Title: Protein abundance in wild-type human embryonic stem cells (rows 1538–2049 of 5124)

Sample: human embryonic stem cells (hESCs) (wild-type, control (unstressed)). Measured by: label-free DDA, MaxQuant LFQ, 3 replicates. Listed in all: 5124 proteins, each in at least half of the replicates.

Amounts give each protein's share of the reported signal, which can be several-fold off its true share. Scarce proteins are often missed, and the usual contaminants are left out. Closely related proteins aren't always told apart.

NDUFV1 [P49821]: 110 ppm; XAB2 [Q9HCS7]: 110 ppm; CCNB1 [P14635]: 100 ppm; PIPOX [Q9P0Z9]: 100 ppm; ATP5MK [Q96IX5]: 100 ppm; CGNL1 [Q0VF96]: 100 ppm; FIS1 [Q9Y3D6]: 100 ppm; PACSIN2 [Q9UNF0]: 100 ppm.
LAP3 [P28838]: 100 ppm; ERBB2 [P04626]: 100 ppm; MRPS31 [Q92665]: 100 ppm; SACM1L [Q9NTJ5]: 100 ppm; DNAJC13 [O75165]: 100 ppm; NSFL1C [Q9UNZ2]: 100 ppm; HIBCH [Q6NVY1]: 100 ppm; TXNRD1 [Q16881]: 100 ppm.
SUCLG1 [P53597]: 100 ppm; SEC24C [P53992]: 100 ppm; GOLGA2 [Q08379]: 100 ppm; DNAJB1 [P25685]: 100 ppm; NDUFA4 [O00483]: 100 ppm; CYC1 [P08574]: 100 ppm; RO60 [P10155]: 100 ppm; PUM1 [Q14671]: 100 ppm.
PCDH1 [Q08174]: 100 ppm; YTHDC1 [Q96MU7]: 100 ppm; GOLPH3 [Q9H4A6]: 100 ppm; MRPL13 [Q9BYD1]: 100 ppm; SLC25A24 [Q6NUK1]: 100 ppm; EPN1 [Q9Y6I3]: 100 ppm; TSN [Q15631]: 100 ppm; CDC42 [P60953]: 100 ppm.
MACROH2A2 [Q9P0M6]: 100 ppm; DIMT1 [Q9UNQ2]: 100 ppm; EXOSC1 [Q9Y3B2]: 100 ppm; SAP18 [O00422]: 100 ppm; CTPS2 [Q9NRF8]: 100 ppm; PITRM1 [Q5JRX3]: 100 ppm; STRN [O43815]: 100 ppm; NRAS [P01111]: 100 ppm.
CMAS [Q8NFW8]: 100 ppm; GORASP2 [Q9H8Y8]: 100 ppm; NUFIP2 [Q7Z417]: 100 ppm; MRPS26 [Q9BYN8]: 100 ppm; EHD1 [Q9H4M9]: 100 ppm; KIF2A [O00139]: 100 ppm; ARID2 [Q68CP9]: 100 ppm; SEC13 [P55735]: 100 ppm.
TIMM8B [Q9Y5J9]: 100 ppm; PSMD5 [Q16401]: 100 ppm; NUP210 [Q8TEM1]: 100 ppm; PPP1R10 [Q96QC0]: 100 ppm; LSG1 [Q9H089]: 100 ppm; VAPB [O95292]: 99 ppm; CDC40 [O60508]: 99 ppm; PTCD1 [O75127]: 99 ppm.
PAK1 [Q13153]: 99 ppm; PTBP3 [O95758]: 99 ppm; SSR1 [P43307]: 99 ppm; ORC3 [Q9UBD5]: 99 ppm; LIPA [P38571]: 99 ppm; MAD2L1 [Q13257]: 99 ppm; IPO11 [Q9UI26]: 99 ppm; FKBP1A [P62942]: 99 ppm.
GLRX5 [Q86SX6]: 98 ppm; NMD3 [Q96D46]: 98 ppm; EPHA1 [P21709]: 98 ppm; FLOT2 [Q14254]: 98 ppm; COPS2 [P61201]: 98 ppm; ZNF281 [Q9Y2X9]: 97 ppm; MRPL4 [Q9BYD3]: 97 ppm; SEMA6A [Q9H2E6]: 97 ppm.
FAM98A [Q8NCA5]: 97 ppm; AFG3L2 [Q9Y4W6]: 97 ppm; RAB10 [P61026]: 97 ppm; CUL4B [Q13620]: 97 ppm; GRB2 [P62993]: 97 ppm; PPA2 [Q9H2U2]: 97 ppm; GIGYF2 [Q6Y7W6]: 97 ppm; HDGFL2 [Q7Z4V5]: 97 ppm.
DHCR7 [Q9UBM7]: 97 ppm; BLMH [Q13867]: 96 ppm; TECR [Q9NZ01]: 96 ppm; THOC5 [Q13769]: 96 ppm; CCDC6 [Q16204]: 96 ppm; PAFAH1B2 [P68402]: 96 ppm; SMARCB1 [Q12824]: 96 ppm; POLR2E [P19388]: 96 ppm.
NACC1 [Q96RE7]: 96 ppm; ZC3HC1 [Q86WB0]: 96 ppm; JMJD1C [Q15652]: 96 ppm; PPAT [Q06203]: 96 ppm; MYG1 [Q9HB07]: 96 ppm; ABRACL [Q9P1F3]: 95 ppm; COPG2 [Q9UBF2]: 95 ppm; UMPS [P11172]: 95 ppm.
EIF2AK2 [P19525]: 95 ppm; PGRMC2 [O15173]: 95 ppm; KLC1 [Q07866]: 95 ppm; OSBPL9 [Q96SU4]: 95 ppm; EMD [P50402]: 95 ppm; TIMM50 [Q3ZCQ8]: 95 ppm; SRI [P30626]: 95 ppm; RNPEP [Q9H4A4]: 95 ppm.
GNS [P15586]: 95 ppm; MRPL19 [P49406]: 95 ppm; MRPL11 [Q9Y3B7]: 95 ppm; XPC [Q01831]: 95 ppm; TXLNG [Q9NUQ3]: 95 ppm; POLA1 [P09884]: 95 ppm; GBF1 [Q92538]: 95 ppm; GNPDA1 [P46926]: 95 ppm.
MAD1L1 [Q9Y6D9]: 95 ppm; CIRBP [Q14011]: 94 ppm; PPP2R2A [P63151]: 94 ppm; SRPRB [Q9Y5M8]: 94 ppm; MAN2B1 [O00754]: 94 ppm; UCHL5 [Q9Y5K5]: 94 ppm; COPS4 [Q9BT78]: 94 ppm; CHAF1A [Q13111]: 93 ppm.
CHMP4B [Q9H444]: 93 ppm; SARS2 [Q9NP81]: 93 ppm; DLG1 [Q12959]: 93 ppm; MGA [Q8IWI9]: 93 ppm; SPARC [P09486]: 93 ppm; SEC24A [O95486]: 93 ppm; PIK3R4 [Q99570]: 93 ppm; RRP15 [Q9Y3B9]: 93 ppm.
ZNF483 [Q8TF39]: 93 ppm; NDUFB5 [O43674]: 93 ppm; SCD [O00767]: 93 ppm; LGALS1 [P09382]: 93 ppm; ANXA1 [P04083]: 92 ppm; PRPSAP2 [O60256]: 92 ppm; NDUFS8 [O00217]: 92 ppm; DAP3 [P51398]: 92 ppm.
CTCF [P49711]: 92 ppm; AGO2 [Q9UKV8]: 92 ppm; ADD3 [Q9UEY8]: 92 ppm; MRPL37 [Q9BZE1]: 92 ppm; DNAJB11 [Q9UBS4]: 92 ppm; MOV10 [Q9HCE1]: 92 ppm; NAA50 [Q9GZZ1]: 92 ppm; SEC24D [O94855]: 92 ppm.
PEPD [P12955]: 91 ppm; CASP3 [P42574]: 91 ppm; ASCC3 [Q8N3C0]: 91 ppm; PTRH2 [Q9Y3E5]: 91 ppm; PHF5A [Q7RTV0]: 91 ppm; RMDN1 [Q96DB5]: 91 ppm; CYB5B [O43169]: 91 ppm; BAG6 [P46379]: 91 ppm.
MLEC [Q14165]: 90 ppm; DOCK7 [Q96N67]: 90 ppm; PLOD1 [Q02809]: 90 ppm; EDF1 [O60869]: 90 ppm; PAPSS1 [O43252]: 90 ppm; VGF [O15240]: 90 ppm; NCOA5 [Q9HCD5]: 90 ppm; MRPL45 [Q9BRJ2]: 90 ppm.
RBM12 [Q9NTZ6]: 89 ppm; OSBPL8 [Q9BZF1]: 89 ppm; RECQL [P46063]: 89 ppm; PUS7 [Q96PZ0]: 89 ppm; LMAN2 [Q12907]: 89 ppm; P3H1 [Q32P28]: 89 ppm; GNA13 [Q14344]: 89 ppm; ATL2 [Q8NHH9]: 89 ppm.
ABHD10 [Q9NUJ1]: 89 ppm; RMDN3 [Q96TC7]: 88 ppm; HSDL2 [Q6YN16]: 88 ppm; POLR2D [O15514]: 88 ppm; GPS1 [Q13098]: 88 ppm; DNAJC10 [Q8IXB1]: 88 ppm; ABCF2 [Q9UG63]: 88 ppm; HBS1L [Q9Y450]: 88 ppm.
LYN [P07948]: 88 ppm; ACOT13 [Q9NPJ3]: 88 ppm; FAM98B [Q52LJ0]: 88 ppm; PPP6R3 [Q5H9R7]: 88 ppm; ROCK2 [O75116]: 88 ppm; GM2A [P17900]: 87 ppm; UBR5 [O95071]: 87 ppm; MRPS9 [P82933]: 87 ppm.
HDAC1 [Q13547]: 87 ppm; PAPOLA [P51003]: 87 ppm; IGFBP2 [P18065]: 87 ppm; LAMP2 [P13473]: 86 ppm; BASP1 [P80723]: 86 ppm; THOP1 [P52888]: 86 ppm; CPSF4 [O95639]: 86 ppm; LIG1 [P18858]: 86 ppm.
CLPB [Q9H078]: 86 ppm; CPNE1 [Q99829]: 86 ppm; ZNF532 [Q9HCE3]: 86 ppm; ZNF106 [Q9H2Y7]: 86 ppm; ECI2 [O75521]: 86 ppm; PPIL1 [Q9Y3C6]: 86 ppm; STXBP3 [O00186]: 86 ppm; PALM2AKAP2 [Q9Y2D5]: 85 ppm.
PTPRZ1 [P23471]: 85 ppm; POP1 [Q99575]: 85 ppm; CDC123 [O75794]: 85 ppm; CDC6 [Q99741]: 85 ppm; MOGS [Q13724]: 85 ppm; PPIG [Q13427]: 85 ppm; MAP1S [Q66K74]: 85 ppm; CCNK [O75909]: 85 ppm.
HCCS [P53701]: 85 ppm; RBM22 [Q9NW64]: 85 ppm; CDKN2AIPNL [Q96HQ2]: 85 ppm; ARG2 [P78540]: 85 ppm; CPT2 [P23786]: 85 ppm; DHX8 [Q14562]: 84 ppm; AP3M1 [Q9Y2T2]: 84 ppm; CAPNS1 [P04632]: 84 ppm.
DNAJC3 [Q13217]: 84 ppm; PUS1 [Q9Y606]: 84 ppm; PTPN1 [P18031]: 84 ppm; CHAF1B [Q13112]: 84 ppm; FAM3C [Q92520]: 84 ppm; RNF2 [Q99496]: 84 ppm; ZC3H4 [Q9UPT8]: 84 ppm; STAG1 [Q8WVM7]: 84 ppm.
PAK1IP1 [Q9NWT1]: 83 ppm; CORO1B [Q9BR76]: 83 ppm; SAMHD1 [Q9Y3Z3]: 83 ppm; NAE1 [Q13564]: 83 ppm; SYPL1 [Q16563]: 83 ppm; SLC39A14 [Q15043]: 83 ppm; SERPINB9 [P50453]: 83 ppm; EP400 [Q96L91]: 83 ppm.
EXOSC8 [Q96B26]: 83 ppm; SQSTM1 [Q13501]: 83 ppm; BLM [P54132]: 83 ppm; NOP9 [Q86U38]: 82 ppm; OGA [O60502]: 82 ppm; BAX [Q07812]: 82 ppm; ANXA7 [P20073]: 82 ppm; LLPH [Q9BRT6]: 82 ppm.
S100A11 [P31949]: 82 ppm; WDR33 [Q9C0J8]: 82 ppm; KAT7 [O95251]: 82 ppm; MAGI1 [Q96QZ7]: 82 ppm; LSM4 [Q9Y4Z0]: 82 ppm; PBDC1 [Q9BVG4]: 82 ppm; HACL1 [Q9UJ83]: 82 ppm; ENSA [O43768]: 81 ppm.
VPS26A [O75436]: 81 ppm; SH3GL1 [Q99961]: 81 ppm; BRD3 [Q15059]: 81 ppm; EHD4 [Q9H223]: 81 ppm; AKAP8 [O43823]: 81 ppm; SPEN [Q96T58]: 81 ppm; CDCA8 [Q53HL2]: 80 ppm; PITPNB [P48739]: 80 ppm.
CPD [O75976]: 80 ppm; USP11 [P51784]: 80 ppm; RAB3GAP2 [Q9H2M9]: 80 ppm; EXOSC9 [Q06265]: 80 ppm; MFN1 [Q8IWA4]: 80 ppm; EMC2 [Q15006]: 80 ppm; KIF20B [Q96Q89]: 80 ppm; CHD1 [O14646]: 80 ppm.
CLIP2 [Q9UDT6]: 80 ppm; APP [P05067]: 80 ppm; MCL1 [Q07820]: 80 ppm; HSPA14 [Q0VDF9]: 80 ppm; PPP2R5D [Q14738]: 80 ppm; DDX39A [O00148]: 79 ppm; PFKM [P08237]: 79 ppm; WDR77 [Q9BQA1]: 79 ppm.
THOC3 [Q96J01]: 79 ppm; PGLS [O95336]: 79 ppm; PDLIM7 [Q9NR12]: 79 ppm; PSME4 [Q14997]: 79 ppm; NOSIP [Q9Y314]: 79 ppm; NCLN [Q969V3]: 79 ppm; LLGL2 [Q6P1M3]: 79 ppm; ARFIP1 [P53367]: 79 ppm.
MYO18A [Q92614]: 79 ppm; COLGALT1 [Q8NBJ5]: 79 ppm; MCMBP [Q9BTE3]: 78 ppm; ATP13A1 [Q9HD20]: 78 ppm; HSPB1 [P04792]: 78 ppm; SEC11A [P67812]: 78 ppm; ENPP1 [P22413]: 78 ppm; TMEM33 [P57088]: 78 ppm.
CHCHD2/CHCHD2P9 [Q9Y6H1]: 78 ppm; ZCCHC8 [Q6NZY4]: 78 ppm; RNMT [O43148]: 78 ppm; MPDZ [O75970]: 78 ppm; CSRP2 [Q16527]: 78 ppm; SNAP23 [O00161]: 78 ppm; CLDN6 [P56747]: 78 ppm; CIAPIN1 [Q6FI81]: 77 ppm.
HTATSF1 [O43719]: 77 ppm; M6PR [P20645]: 77 ppm; NDUFV2 [P19404]: 77 ppm; PNO1 [Q9NRX1]: 77 ppm; MTX1 [Q13505]: 77 ppm; SPINT1 [O43278]: 77 ppm; LYPLA2 [O95372]: 77 ppm; MRPL10 [Q7Z7H8]: 77 ppm.
AP1G2 [O75843]: 76 ppm; LUC7L2 [Q9Y383]: 76 ppm; KIF23 [Q02241]: 76 ppm; SPCS2 [Q15005]: 76 ppm; SORD [Q00796]: 76 ppm; IRF6 [O14896]: 76 ppm; THYN1 [Q9P016]: 76 ppm; PFDN2 [Q9UHV9]: 76 ppm.
DNAJC2 [Q99543]: 76 ppm; PLXNB2 [O15031]: 76 ppm; TXLNA [P40222]: 76 ppm; RANBP3 [Q9H6Z4]: 76 ppm; PLOD3 [O60568]: 76 ppm; MTDH [Q86UE4]: 75 ppm; NOL7 [Q9UMY1]: 75 ppm; LGMN [Q99538]: 75 ppm.
PRIM2 [P49643]: 75 ppm; PFDN6 [O15212]: 75 ppm; ELP1 [O95163]: 75 ppm; H1-10 [Q92522]: 75 ppm; INTS1 [Q8N201]: 75 ppm; BOLA2 [Q9H3K6]: 75 ppm; NUP43 [Q8NFH3]: 75 ppm; TACO1 [Q9BSH4]: 75 ppm.
TAF15 [Q92804]: 75 ppm; ACP1 [P24666]: 75 ppm; LSM6 [P62312]: 75 ppm; IWS1 [Q96ST2]: 75 ppm; UBAP2 [Q5T6F2]: 75 ppm; ANXA11 [P50995]: 75 ppm; SPTLC1 [O15269]: 75 ppm; GDI1 [P31150]: 74 ppm.
MRPL24 [Q96A35]: 74 ppm; SPTLC2 [O15270]: 74 ppm; COX17 [Q14061]: 74 ppm; SF3B5 [Q9BWJ5]: 74 ppm; SFRP1 [Q8N474]: 74 ppm; REXO2 [Q9Y3B8]: 74 ppm; PCID2 [Q5JVF3]: 74 ppm; KPNA3 [O00505]: 74 ppm.
STT3B [Q8TCJ2]: 74 ppm; IDH3B [O43837]: 74 ppm; CMSS1 [Q9BQ75]: 74 ppm; MRPL15 [Q9P015]: 74 ppm; DNAJC8 [O75937]: 74 ppm; DTYMK [P23919]: 74 ppm; SAMM50 [Q9Y512]: 74 ppm; UBXN1 [Q04323]: 73 ppm.
NUDCD1 [Q96RS6]: 73 ppm; ZC3H15 [Q8WU90]: 73 ppm; INTS4 [Q96HW7]: 73 ppm; ARID3A [Q99856]: 73 ppm; PTPN11 [Q06124]: 73 ppm; GNAQ [P50148]: 73 ppm; BIRC6 [Q9NR09]: 73 ppm; MFAP2 [P55001]: 73 ppm.
ARL1 [P40616]: 73 ppm; ATL3 [Q6DD88]: 73 ppm; GCDH [Q92947]: 73 ppm; PPP5C [P53041]: 73 ppm; UQCR10 [Q9UDW1]: 73 ppm; EIF3J [O75822]: 73 ppm; IDI1 [Q13907]: 73 ppm; SEC61A1 [P61619]: 73 ppm.
IVD [P26440]: 72 ppm; UTP11 [Q9Y3A2]: 72 ppm; RBM6 [P78332]: 72 ppm; RIDA [P52758]: 72 ppm; RRP7A [Q9Y3A4]: 72 ppm; NDUFS4 [O43181]: 72 ppm; MAGED2 [Q9UNF1]: 72 ppm; ALDH6A1 [Q02252]: 72 ppm.
MAVS [Q7Z434]: 72 ppm; MSMO1 [Q15800]: 71 ppm; CNPY3 [Q9BT09]: 71 ppm; MRPS35 [P82673]: 71 ppm; HDHD5 [Q9BXW7]: 71 ppm; KIF1A [Q12756]: 71 ppm; FAHD1 [Q6P587]: 71 ppm; ACOX1 [Q15067]: 71 ppm.
A1BG [P04217]: 71 ppm; KIF4A [O95239]: 71 ppm; TMA16 [Q96EY4]: 71 ppm; SLC7A3 [Q8WY07]: 71 ppm; AP2S1 [P53680]: 71 ppm; EPS15L1 [Q9UBC2]: 71 ppm; PTK2 [Q05397]: 71 ppm; ARPC5L [Q9BPX5]: 71 ppm.
ACAD8 [Q9UKU7]: 71 ppm; RDH11 [Q8TC12]: 70 ppm; DNAAF5 [Q86Y56]: 70 ppm; OSBP [P22059]: 70 ppm; COTL1 [Q14019]: 70 ppm; MPRIP [Q6WCQ1]: 70 ppm; DHX16 [O60231]: 70 ppm; SEC24B [O95487]: 70 ppm.
AKAP8L [Q9ULX6]: 70 ppm; SYNJ2BP [P57105]: 70 ppm; UTP25 [Q68CQ4]: 70 ppm; EXOSC6 [Q5RKV6]: 70 ppm; SNX27 [Q96L92]: 70 ppm; NCAPH [Q15003]: 70 ppm; ITM2C [Q9NQX7]: 70 ppm; PLCH1 [Q4KWH8]: 70 ppm.
VAT1L [Q9HCJ6]: 70 ppm; PDCD6 [O75340]: 70 ppm; LARS2 [Q15031]: 69 ppm; ATP5F1EP2/ATP5F1E [Q5VTU8]: 69 ppm; TIMM9 [Q9Y5J7]: 69 ppm; FANCI [Q9NVI1]: 69 ppm; FASTKD2 [Q9NYY8]: 69 ppm; TMEM43 [Q9BTV4]: 69 ppm.
IMP3 [Q9NV31]: 69 ppm; ANKLE2 [Q86XL3]: 69 ppm; TUBB6 [Q9BUF5]: 69 ppm; ATP6V1G1 [O75348]: 69 ppm; JPT1 [Q9UK76]: 69 ppm; PRKAR2B [P31323]: 69 ppm; DHX29 [Q7Z478]: 69 ppm; FSTL1 [Q12841]: 69 ppm.
SORL1 [Q92673]: 69 ppm; TBCD [Q9BTW9]: 69 ppm; FAF2 [Q96CS3]: 69 ppm; AK3 [Q9UIJ7]: 69 ppm; RPL29 [P47914]: 68 ppm; ASAH1 [Q13510]: 68 ppm; PCCB [P05166]: 68 ppm; NSUN5 [Q96P11]: 68 ppm.
ARPC5 [O15511]: 68 ppm; RAB3GAP1 [Q15042]: 68 ppm; GRHPR [Q9UBQ7]: 68 ppm; CIP2A [Q8TCG1]: 68 ppm; RPRD1B [Q9NQG5]: 68 ppm; PXN [P49023]: 68 ppm; LYPLA1 [O75608]: 68 ppm; MVD [P53602]: 68 ppm.
PAFAH1B3 [Q15102]: 68 ppm; ILVBL [A1L0T0]: 68 ppm; OXSR1 [O95747]: 68 ppm; SGTA [O43765]: 67 ppm; PPP4R3A [Q6IN85]: 67 ppm; PARD3 [Q8TEW0]: 67 ppm; RPA2 [P15927]: 67 ppm; AACS [Q86V21]: 67 ppm.
MRPS27 [Q92552]: 67 ppm; RPP30 [P78346]: 67 ppm; PPWD1 [Q96BP3]: 67 ppm; MYDGF [Q969H8]: 67 ppm; NEDD4L [Q96PU5]: 67 ppm; SHROOM2 [Q13796]: 67 ppm; MIS18BP1 [Q6P0N0]: 67 ppm; DENR [O43583]: 67 ppm.
GULP1 [Q9UBP9]: 67 ppm; SAR1A [Q9NR31]: 67 ppm; MRPL41 [Q8IXM3]: 67 ppm; ANP32B [Q92688]: 67 ppm; CUL2 [Q13617]: 67 ppm; PLCG1 [P19174]: 66 ppm; UNC45A [Q9H3U1]: 66 ppm; TTN [Q8WZ42]: 66 ppm.
GSPT2 [Q8IYD1]: 66 ppm; ANKRD17 [O75179]: 66 ppm; HINT2 [Q9BX68]: 66 ppm; NAA25 [Q14CX7]: 66 ppm; GLS [O94925]: 66 ppm; MGME1 [Q9BQP7]: 66 ppm; PNKP [Q96T60]: 66 ppm; TWF1 [Q12792]: 66 ppm.
WIZ [O95785]: 66 ppm; STX7 [O15400]: 66 ppm; ALG2 [Q9H553]: 66 ppm; DNAJA3 [Q96EY1]: 65 ppm; PRMT3 [O60678]: 65 ppm; TOMM20 [Q15388]: 65 ppm; CWC22 [Q9HCG8]: 65 ppm; DDX49 [Q9Y6V7]: 65 ppm.
SYAP1 [Q96A49]: 65 ppm; ESD [P10768]: 65 ppm; SEC22B [O75396]: 65 ppm; LRWD1 [Q9UFC0]: 65 ppm; CDKN2AIP [Q9NXV6]: 65 ppm; SLC4A7 [Q9Y6M7]: 65 ppm; COL6A1 [P12109]: 65 ppm; POLR1D [A0A0R4J2F3]: 65 ppm.
MRPL9 [Q9BYD2]: 65 ppm; S100A13 [Q99584]: 65 ppm; NUP58 [Q9BVL2]: 65 ppm; CDK5RAP3 [Q96JB5]: 64 ppm; LSM8 [O95777]: 64 ppm; NAXE [Q8NCW5]: 64 ppm; CDV3 [Q9UKY7]: 64 ppm; STAMBP [O95630]: 64 ppm.
NBAS [A2RRP1]: 64 ppm; SMARCAD1 [Q9H4L7]: 64 ppm; GTPBP1 [O00178]: 64 ppm; RDX [P35241]: 64 ppm; ZCCHC3 [Q9NUD5]: 64 ppm; SCML2 [Q9UQR0]: 64 ppm; SACS [Q9NZJ4]: 64 ppm; CTSB [P07858]: 64 ppm.
TFIP11 [Q9UBB9]: 64 ppm; DNASE2 [O00115]: 64 ppm; SMNDC1 [O75940]: 64 ppm; HSPA2 [P54652]: 64 ppm; RGPD3 [A6NKT7]: 63 ppm; PAIP1 [Q9H074]: 63 ppm; HSD17B7 [P56937]: 63 ppm; PRKCI [P41743]: 63 ppm.